TMEM268 (Transmembrane protein 268), Homo sapiens [Q5VZI3]

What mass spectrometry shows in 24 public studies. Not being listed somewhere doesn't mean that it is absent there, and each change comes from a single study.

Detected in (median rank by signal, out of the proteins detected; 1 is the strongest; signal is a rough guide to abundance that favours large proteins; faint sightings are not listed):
• SK-MEL-2 cells  #1100 of 8000 (1 study)
• skin tumor  #3100 of 6500 (1 study)
• melanoma cells  #3400 of 7400 (1 study)
• iPSC-derived macrophages  #4600 of 9100 (1 study)
• iPSC-derived dopaminergic neurons  #5400 of 8800 (1 study)
• IMR-90 cells  #5600 of 8500 (1 study)

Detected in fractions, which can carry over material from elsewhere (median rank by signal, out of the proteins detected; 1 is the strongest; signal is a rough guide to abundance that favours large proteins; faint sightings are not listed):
• A549 cells, late endosomes (Homo sapiens with Influenza A virus)  #440 of 7200 (1 study)
• HEK293T cells, lysosomes  #580 of 2700 (1 study)
• A549 cells, early endosomes (Homo sapiens with Influenza A virus)  #1700 of 7400 (1 study)

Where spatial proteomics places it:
• endoplasmic reticulum (UniProt gives cell membrane)  iNeurons

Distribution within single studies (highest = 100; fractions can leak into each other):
• HCC1419 cells 100, T47D cells 75, HCC1143 cells 56, CAL-51 cells 54, down to MDA-MB-157 cells 38
• MHH-CALL-3 cells 100, 697 cells 64, NALM-16 cells 64, SUP-B15 cells 62, down to CCRF-HSB-2 cells 26
• SK-MEL-2 cells 100, Jurkat cells 97, K562 cells 55, MCF7 cells 47

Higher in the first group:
• human A431 epidermoid carcinoma cells; gefitinib (48 h) vs untreated, both with control siRNA: 1.4x (n=3)
• adrenal gland tissue from children; adrenocortical tumour vs normal adrenal tissue: 1.7x (n=32)
• human HMC3 microglial cells; narciclasine (24 h) vs DMSO: 2.6x (n=3)
• human HMC3 microglial cells; Torin2 (24 h) vs DMSO: 3.1x (n=3)
• human Huh7 hepatoma cells; 10 mM FAC vs untreated: 1.9x (n=4)
• human Huh7 hepatoma cells; 10 mM FAC with copper vs untreated: 1.8x (n=4)
• proliferative early-passage human IMR90 lung fibroblasts; serum starvation (0.01% FBS, 1 day) vs complete medium: 2.7x (n=3)
• human LNCaP cells grown in charcoal-stripped serum medium; 10 nM R1881 vs ethanol vehicle: 1.6x (n=3)
• human PSN1 pancreatic cancer cells; JNJ-64619178 plus indisulam (96 h) vs DMSO: 1.7x (n=8)
• in vitro differentiated human SGBS adipocytes; rosiglitazone vs DMSO (4 days): 2x (n=4)
• in vitro differentiated human SGBS adipocytes; 10 µM TBBPS vs DMSO (4 days): 1.9x (n=4)
• in vitro differentiated human SGBS adipocytes; 10 µM TCBPS vs DMSO (4 days): 1.6x (n=4)
• in vitro differentiated human SGBS adipocytes; rosiglitazone vs DMSO (8 days): 2.1x (n=3); this study has 4 more such comparisons
• human SH-SY5Y neuroblastoma cells; differentiation for 10 days vs undifferentiated, wild type: 3.4x (n=3)

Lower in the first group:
• human IMR90 lung fibroblasts; replicative senescent vs proliferative cells: 2.4x (n=4)
• human induced pluripotent stem cells 201B7 vs human dermal fibroblasts HDF1388 in culture; iPSC 201B7 vs parental dermal fibroblasts: 3.5x (n=3)
• lysosomes isolated by Lyso-IP from human K562 CRISPRi cells (total lysosomal extract); ATP6V1E1 knockdown vs non-targeting control: 2x (n=3)
• membrane proteins from human lung adenocarcinoma cell lines; CL1-5 cell line vs CL1-0 cell line: 2.3x (n=3)
• human induced pluripotent stem cell-derived retinal pigment epithelium monolayers; 48 h after enzymatic dissociation vs undissociated monolayer: 1.5x (n=3)

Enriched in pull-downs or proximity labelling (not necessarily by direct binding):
• acyl-biotin exchange pull-downs from human HEK293T cells; with hydroxylamine vs without hydroxylamine: quantified only in with hydroxylamine (n=2)

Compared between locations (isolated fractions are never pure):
• Homo sapiens A549 cells; late vs early endosomes, infected without amphotericin B: 6.1x higher (n=3)